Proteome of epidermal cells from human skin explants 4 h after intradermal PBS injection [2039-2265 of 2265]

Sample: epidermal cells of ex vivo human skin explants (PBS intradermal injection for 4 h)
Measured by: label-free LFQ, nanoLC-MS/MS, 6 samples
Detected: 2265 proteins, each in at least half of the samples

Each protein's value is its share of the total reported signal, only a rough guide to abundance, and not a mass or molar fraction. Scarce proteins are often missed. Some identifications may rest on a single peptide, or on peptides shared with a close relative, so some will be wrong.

rank,symbol,description,amount (ppm)
2039,NOTCH2,Neurogenic locus notch homolog protein 2,13
2040,NAGLU,Alpha-N-acetylglucosaminidase,13
2041,MAP1S,Microtubule-associated protein 1S,13
2042,ITGAM/ITGAD,Integrin alpha-M,13
2043,ANXA3,Annexin A3,13
2044,GNB4,Guanine nucleotide-binding protein subunit beta-4,13
2045,STAG1,Cohesin subunit SA-1,13
2046,ILKAP,Integrin-linked kinase-associated serine/threonine phosphatase 2C,13
2047,GNG2,Guanine nucleotide-binding protein G(I)/G(S)/G(O) subunit gamma-2,13
2048,ALDH18A1,Delta-1-pyrroline-5-carboxylate synthase,13
2049,NUP35,Nucleoporin NUP35,13
2050,ZNF428,Zinc finger protein 428,13
2051,EML3,Echinoderm microtubule-associated protein-like 3,13
2052,EIF2B2,Translation initiation factor eIF2B subunit beta,13
2053,GFPT1/GFPT2,Glutamine--fructose-6-phosphate aminotransferase [isomerizing] 1,13
2054,PFKFB3/PFKFB4/PFKFB1/…,"6-phosphofructo-2-kinase/fructose-2,6-bisphosphatase 3",13
2055,KRT8,"Keratin, type II cytoskeletal 8",13
2056,DPYSL3,Dihydropyrimidinase-related protein 3,13
2057,ZBTB7A,Zinc finger and BTB domain-containing protein 7A,13
2058,NAA10,N-alpha-acetyltransferase 10,13
2059,SRRT,Serrate RNA effector molecule homolog,13
2060,STING1,Stimulator of interferon genes protein,13
2061,NCBP1,Nuclear cap-binding protein subunit 1,13
2062,SNRNP40,U5 small nuclear ribonucleoprotein 40 kDa protein,13
2063,NUP85,Nuclear pore complex protein Nup85,13
2064,TMEM132D,Transmembrane protein 132D,13
2065,CYP51A1,Lanosterol 14-alpha demethylase,13
2066,DDX19A/DDX19B,ATP-dependent RNA helicase DDX19A,13
2067,SSB,Lupus La protein,13
2068,ALG1,Chitobiosyldiphosphodolichol beta-mannosyltransferase,13
2069,UNC119B/UNC119,Protein unc-119 homolog B,13
2070,NES,Nestin,13
2071,MAN2B2,Epididymis-specific alpha-mannosidase,13
2072,NCDN,Neurochondrin,13
2073,SPINT2,Kunitz-type protease inhibitor 2,13
2074,SMARCD3,SWI/SNF-related matrix-associated actin-dependent regulator of chromatin subfamily D member 3,13
2075,CHCHD6,MICOS complex subunit MIC25,13
2076,PDK3,"[Pyruvate dehydrogenase (acetyl-transferring)] kinase isozyme 3, mitochondrial",13
2077,GIMAP4,GTPase IMAP family member 4,13
2078,PFAS,Phosphoribosylformylglycinamidine synthase,13
2079,SIN3A,Paired amphipathic helix protein Sin3a,13
2080,AAAS,Aladin,13
2081,FCGBP,IgGFc-binding protein,13
2082,SYNM,Synemin,13
2083,MRC2,C-type mannose receptor 2,13
2084,RABEP1,Rab GTPase-binding effector protein 1,13
2085,OXCT1,"Succinyl-CoA:3-ketoacid coenzyme A transferase 1, mitochondrial",13
2086,HAAO,"3-hydroxyanthranilate 3,4-dioxygenase",13
2087,CHID1,Chitinase domain-containing protein 1,13
2088,YLPM1,YLP motif-containing protein 1,13
2089,TAOK3,Serine/threonine-protein kinase TAO3,13
2090,PDXDC1,Pyridoxal-dependent decarboxylase domain-containing protein 1,13
2091,LRSAM1,E3 ubiquitin-protein ligase LRSAM1,13
2092,TNS2,Tensin-2,13
2093,ABCA12,Glucosylceramide transporter ABCA12,13
2094,CAVIN2,Caveolae-associated protein 2,13
2095,GBP1,Guanylate-binding protein 1,13
2096,ACP2,Lysosomal acid phosphatase,13
2097,FKBP15,FK506-binding protein 15,13
2098,EIF4A2,Eukaryotic initiation factor 4A-II,13
2099,THY1,Thy-1 membrane glycoprotein,13
2100,SEC24B,Protein transport protein Sec24B,13
2101,NAGA,Alpha-N-acetylgalactosaminidase,13
2102,EXOC6B,Exocyst complex component 6B,13
2103,ITGB2,Integrin beta-2,13
2104,PRG2,Bone marrow proteoglycan,13
2105,SNX27,Sorting nexin-27,13
2106,ATP13A1,Endoplasmic reticulum transmembrane helix translocase,13
2107,TTC19,"Tetratricopeptide repeat protein 19, mitochondrial",13
2108,NDUFA10,"NADH dehydrogenase [ubiquinone] 1 alpha subcomplex subunit 10, mitochondrial",13
2109,PRKAR2B,cAMP-dependent protein kinase type II-beta regulatory subunit,13
2110,NOL6,Nucleolar protein 6,13
2111,KBTBD11,Kelch repeat and BTB domain-containing protein 11,13
2112,SERPINB2,Plasminogen activator inhibitor 2,12
2113,TIPRL,TIP41-like protein,12
2114,EMC3,ER membrane protein complex subunit 3,12
2115,VAMP5,Vesicle-associated membrane protein 5,12
2116,GNAO1,Guanine nucleotide-binding protein G(o) subunit alpha,12
2117,C4B/C4A,Complement C4-B,12
2118,NACAD,NAC-alpha domain-containing protein 1,12
2119,RILPL1,RILP-like protein 1,12
2120,PC,"Pyruvate carboxylase, mitochondrial",12
2121,TMEM68,DGAT1/2-independent enzyme synthesizing storage lipids,12
2122,COG1,Conserved oligomeric Golgi complex subunit 1,12
2123,RAE1,mRNA export factor RAE1,12
2124,NAT10,RNA cytidine acetyltransferase,12
2125,ROCK1,Rho-associated protein kinase 1,12
2126,SEPTIN11/SEPTIN6,Septin-11,12
2127,TMOD3,Tropomodulin-3,12
2128,NUP133,Nuclear pore complex protein Nup133,12
2129,COPG2,Coatomer subunit gamma-2,12
2130,RIPOR1,Rho family-interacting cell polarization regulator 1,12
2131,ENPEP,Glutamyl aminopeptidase,12
2132,ELOVL1,Very long chain fatty acid elongase 1,12
2133,BPGM,Bisphosphoglycerate mutase,12
2134,GNA13,Guanine nucleotide-binding protein subunit alpha-13,12
2135,ENG,Endoglin,12
2136,SAE1,SUMO-activating enzyme subunit 1,12
2137,LMOD1,Leiomodin-1,12
2138,INTS6,Integrator complex subunit 6,12
2139,RPL18A,Large ribosomal subunit protein eL20,12
2140,COTL1,Coactosin-like protein,12
2141,ACTR10,Actin-related protein 10,12
2142,HCLS1,Hematopoietic lineage cell-specific protein,12
2143,PSMC4,26S proteasome regulatory subunit 6B,12
2144,PCCB,"Propionyl-CoA carboxylase beta chain, mitochondrial",12
2145,AKAP9,A-kinase anchor protein 9,12
2146,P3H1,Prolyl 3-hydroxylase 1,12
2147,IRAK2,Interleukin-1 receptor-associated kinase-like 2,12
2148,KDSR,3-ketodihydrosphingosine reductase,12
2149,SPCS2,Signal peptidase complex subunit 2,12
2150,SERPINB9,Serpin B9,12
2151,TAPBPL,Tapasin-related protein,12
2152,LGALS9/LGALS9C/LGALS9B,Galectin-9,12
2153,APOBR,Apolipoprotein B receptor,12
2154,RAB3GAP1,Rab3 GTPase-activating protein catalytic subunit,12
2155,SEL1L,Protein sel-1 homolog 1,12
2156,MZB1,Marginal zone B- and B1-cell-specific protein,12
2157,KRT6B,"Keratin, type II cytoskeletal 6B",12
2158,NCSTN,Nicastrin,12
2159,DDAH2,Putative hydrolase DDAH2,12
2160,ACTA2/ACTG2,"Actin, aortic smooth muscle",12
2161,ERBB2,Receptor tyrosine-protein kinase erbB-2,12
2162,CD1B,T-cell surface glycoprotein CD1b,12
2163,GBP2,Guanylate-binding protein 2,12
2164,COL6A5,Collagen alpha-5(VI) chain,12
2165,GGCX,Vitamin K-dependent gamma-carboxylase,12
2166,MYBBP1A,Myb-binding protein 1A,12
2167,GLB1,Beta-galactosidase,12
2168,SYVN1,E3 ubiquitin-protein ligase synoviolin,12
2169,DYSF,Dysferlin,12
2170,KRT83/KRT81,"Keratin, type II cuticular Hb3",12
2171,PARVA,Alpha-parvin,12
2172,MRPL4,Large ribosomal subunit protein uL4m,12
2173,FUCA1,Tissue alpha-L-fucosidase,12
2174,RRAS2,Ras-related protein R-Ras2,12
2175,ADAMTS13,A disintegrin and metalloproteinase with thrombospondin motifs 13,12
2176,C11orf68,UPF0696 protein C11orf68,12
2177,HSPA12B,Heat shock 70 kDa protein 12B,11
2178,TBXAS1,Thromboxane-A synthase,11
2179,CHKB,Choline/ethanolamine kinase,11
2180,RRP12,RRP12-like protein,11
2181,MRPL23,Large ribosomal subunit protein uL23m,11
2182,RAP1A,Ras-related protein Rap-1A,11
2183,NECTIN1,Nectin-1,11
2184,AADAC,Arylacetamide deacetylase,11
2185,SKIC3,Superkiller complex protein 3,11
2186,TARS2,"Threonine--tRNA ligase, mitochondrial",11
2187,RBM23,Probable RNA-binding protein 23,11
2188,VPS33B,Vacuolar protein sorting-associated protein 33B,11
2189,PDGFRB,Platelet-derived growth factor receptor beta,11
2190,ATP2A3,Sarcoplasmic/endoplasmic reticulum calcium ATPase 3,11
2191,PTX3,Pentraxin-related protein PTX3,11
2192,SYNJ2BP,Synaptojanin-2-binding protein,11
2193,PLCD1,"1-phosphatidylinositol 4,5-bisphosphate phosphodiesterase delta-1",11
2194,DOCK1,Dedicator of cytokinesis protein 1,11
2195,PDIA5,Protein disulfide-isomerase A5,11
2196,ILK,Scaffold protein ILK,11
2197,ALOX15,Polyunsaturated fatty acid lipoxygenase ALOX15,11
2198,ANK2,Ankyrin-2,11
2199,ARMC1,Armadillo repeat-containing protein 1,11
2200,PPP1CB,Serine/threonine-protein phosphatase PP1-beta catalytic subunit,11
2201,PNPO,Pyridoxine-5'-phosphate oxidase,11
2202,CCDC93,Coiled-coil domain-containing protein 93,11
2203,CORO7,Coronin-7,11
2204,GCDH,"Glutaryl-CoA dehydrogenase, mitochondrial",11
2205,NARS2,Asparaginyl-tRNA synthetase,11
2206,PTK2,Focal adhesion kinase 1,11
2207,ICAM3,Intercellular adhesion molecule 3,11
2208,ACP5,Tartrate-resistant acid phosphatase type 5,11
2209,KRT3,"Keratin, type II cytoskeletal 3",11
2210,TAGLN,Transgelin,11
2211,PPFIBP2,Liprin-beta-2,11
2212,MTOR,Serine/threonine-protein kinase mTOR,11
2213,RECQL,ATP-dependent DNA helicase Q1,11
2214,PGM5,Phosphoglucomutase-like protein 5,11
2215,DNAJB4,DnaJ homolog subfamily B member 4,11
2216,SLC2A1,"Solute carrier family 2, facilitated glucose transporter member 1",10
2217,RAB4A/RAB4B,Ras-related protein Rab-4A,10
2218,IQGAP2,Ras GTPase-activating-like protein IQGAP2,10
2219,ATG2B,Autophagy-related protein 2 homolog B,10
2220,SLC25A22,Mitochondrial glutamate carrier 1,10
2221,PIP,Prolactin-inducible protein,10
2222,JMJD7,Bifunctional peptidase and (3S)-lysyl hydroxylase JMJD7,10
2223,GSDMA,Gasdermin-A,10
2224,ACADS,"Short-chain specific acyl-CoA dehydrogenase, mitochondrial",10
2225,ABCE1,ATP-binding cassette sub-family E member 1,10
2226,ALDH1A1,Aldehyde dehydrogenase 1A1,10
2227,CD163,Scavenger receptor cysteine-rich type 1 protein M130,10
2228,THUMPD3,tRNA (guanine(6)-N(2))-methyltransferase THUMP3,10
2229,DBN1,Drebrin,10
2230,CEACAM6,Cell adhesion molecule CEACAM6,10
2231,SULT1A4/SULT1A3/SULT1A2/…,Sulfotransferase 1A4,10
2232,ACOT7,Cytosolic acyl coenzyme A thioester hydrolase,10
2233,IPO9,Importin-9,10
2234,FLNC,Filamin-C,10
2235,ODR4,Protein odr-4 homolog,10
2236,NMD3,60S ribosomal export protein NMD3,9.9
2237,VPS26C,Vacuolar protein sorting-associated protein 26C,9.9
2238,EXOC5,Exocyst complex component 5,9.9
2239,GGT6,Glutathione hydrolase 6,9.9
2240,TMEM63A,Mechanosensitive cation channel TMEM63A,9.8
2241,RPIA,Ribose-5-phosphate isomerase,9.8
2242,ZBTB20,Zinc finger and BTB domain-containing protein 20,9.8
2243,FOLR2/FOLR3,Folate receptor beta,9.8
2244,LAMB2,Laminin subunit beta-2,9.8
2245,GOLM2,Protein GOLM2,9.8
2246,IFITM3/IFITM2,Interferon-induced transmembrane protein 3,9.6
2247,YWHAB,14-3-3 protein beta/alpha,9.6
2248,STAT1,Signal transducer and activator of transcription 1-alpha/beta,9.6
2249,NFS1,Cysteine desulfurase,9.4
2250,SMARCA2,SWI/SNF-related matrix-associated actin-dependent regulator of chromatin subfamily A member 2,9.4
2251,ESAM,Endothelial cell-selective adhesion molecule,9.3
2252,MED4,Mediator of RNA polymerase II transcription subunit 4,9.3
2253,FLAD1,FAD synthase,9.3
2254,QTRT1,Queuine tRNA-ribosyltransferase catalytic subunit 1,9.2
2255,AZU1,Azurocidin,9.2
2256,PROCR,Endothelial protein C receptor,9.1
2257,QKI,KH domain-containing RNA-binding protein QKI,9.1
2258,CCNY,Cyclin-Y,8.9
2259,WDR81,WD repeat-containing protein 81,8.6
2260,NECTIN2,Nectin-2,8.5
2261,PPP1R12C,Protein phosphatase 1 regulatory subunit 12C,8.4
2262,PIEZO1,Piezo-type mechanosensitive ion channel component 1,8.2
2263,NUDT16L1,Tudor-interacting repair regulator protein,8.1
2264,IFI35,Interferon-induced 35 kDa protein,8
2265,HK2,Hexokinase-2,7.8